**Saccharomyces cerevisiae ABP140 – tRNA(Thr) (cytosine(32)-N(3))-methyltransferase**

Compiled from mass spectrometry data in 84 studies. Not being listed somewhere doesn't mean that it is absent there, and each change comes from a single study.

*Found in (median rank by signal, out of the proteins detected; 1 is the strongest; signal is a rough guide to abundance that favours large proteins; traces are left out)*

  colonies; rank 720 of 2500 (1 study)
  cultured cells; rank 870 of 3100 (76 studies, middle half 720 to 1100)
  meiotic cells; rank 1500 of 2600 (1 study)

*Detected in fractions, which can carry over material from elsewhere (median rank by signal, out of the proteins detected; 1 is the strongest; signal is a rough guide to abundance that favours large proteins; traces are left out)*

  cultured cells, soluble fraction; rank 470 of 2700 (3 studies, 290 to 700)
  cultured cells, ER membranes, Rtn1 immunoisolation; rank 490 of 1600 (1 study)
  cultured cells, cytosol; rank 750 of 2600 (1 study)
  cultured cells, chromatin; rank 1000 of 4600 (1 study)
  cultured cells, insoluble fraction; rank 890 of 3300 (1 study)

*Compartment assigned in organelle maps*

  actin-associated; yeast cells
  actin cytoskeleton; yeast cells

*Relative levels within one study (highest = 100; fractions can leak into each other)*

  fractions of cultured cells: ER membranes, Rtn1 immunoisolation 100, whole 91, carbonate-washed membranes 30, crude membranes 28
  fractions of cultured cells: cytosol 100, 3,000 g pellet 30, 1,000 g pellet 28, 12,000 g pellet 23, down to 78,000 g pellet 1

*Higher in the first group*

  Zeocin vs untreated, in wild-type cells — chromatin fraction of alpha-factor G1-arrested Saccharomyces cerevisiae cells — 1.3× (n=3)

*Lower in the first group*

  37 °C for 30 min then recovery at 25 °C vs 25 °C — soluble fraction of Saccharomyces cerevisiae cultures — 1.6× (n=3)
  42 °C for 30 min then recovery at 25 °C vs 25 °C — soluble fraction of Saccharomyces cerevisiae cultures — 1.7× (n=3)
  spe1 deletion vs wild type, both under 6 h nitrogen starvation — Saccharomyces cerevisiae BY4741 yeast cells — 1.7× (n=4)

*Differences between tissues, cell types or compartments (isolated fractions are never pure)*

  Elo3-isolated ER membranes vs whole cell lysate — Saccharomyces cerevisiae cells expressing Elo3 bait grown in SCD complete medium — 3.4× lower (n=3)
  Rtn1-isolated ER membranes vs whole cell lysate — Saccharomyces cerevisiae cells expressing Rtn1 bait grown in SCD complete medium — 2.6× lower (n=3)

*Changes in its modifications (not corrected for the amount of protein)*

  S201 phosphorylation (Q08641): starvation vs exponential growth — Saccharomyces cerevisiae BY4741 cells — 4.1× higher (n=2)
  S26 phosphorylation (Q08641): nitrogen starvation vs exponential growth, wild type — Saccharomyces cerevisiae wild-type cells grown in synthetic dextrose complete medium — 1.7× higher (n=6)
  S321 phosphorylation (Q08641): 8 days of starvation vs exponential growth, both untreated — Saccharomyces cerevisiae cells grown in SD medium — quantified only in exponential untreated (n=3)
  S321 phosphorylation (Q08641): starvation vs exponential growth — Saccharomyces cerevisiae BY4741 cells — 6.2× lower (n=2)
  S326 phosphorylation (Q08641): 8 days of starvation vs exponential growth, both untreated — Saccharomyces cerevisiae cells grown in SD medium — 650× lower (n=3)
  S326 phosphorylation (Q08641): starvation vs exponential growth — Saccharomyces cerevisiae BY4741 cells — 4.7× lower (n=2)
  S93 phosphorylation (Q08641): starvation vs exponential growth — Saccharomyces cerevisiae BY4741 cells — 3.3× higher (n=2)
  T292 phosphorylation (Q08641): 8 days of starvation vs exponential growth, both untreated — Saccharomyces cerevisiae cells grown in SD medium — quantified only in day 8 untreated (n=3)
  T299 phosphorylation (Q08641): nitrogen starvation vs exponential growth, wild type — Saccharomyces cerevisiae wild-type cells grown in synthetic dextrose complete medium — 2.5× lower (n=6)